## TGGT1_236650, DEAD (Asp-Glu-Ala-Asp) box polypeptide 17, Toxoplasma gondii [A0A125YWJ5]

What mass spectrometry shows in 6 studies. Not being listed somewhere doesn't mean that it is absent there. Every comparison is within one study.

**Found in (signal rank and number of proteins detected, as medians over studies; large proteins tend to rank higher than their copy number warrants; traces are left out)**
tachyzoites | #190 of 4400 (3 studies, 160 to 220)
cultured cells | #340 of 2600 (1 study)

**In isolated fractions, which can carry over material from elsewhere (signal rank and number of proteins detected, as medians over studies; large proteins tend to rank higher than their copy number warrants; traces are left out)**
tachyzoites, cytoskeleton | #110 of 980 (1 study)

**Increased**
Toxoplasma gondii infection vs uninfected, in cultured human cells: quantified only in infected (n=6)

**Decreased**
iron depletion (deferoxamine) vs control, in Toxoplasma gondii GT1 tachyzoites purified from infected human foreskin fibroblast cultures: 2.1-fold (n=3)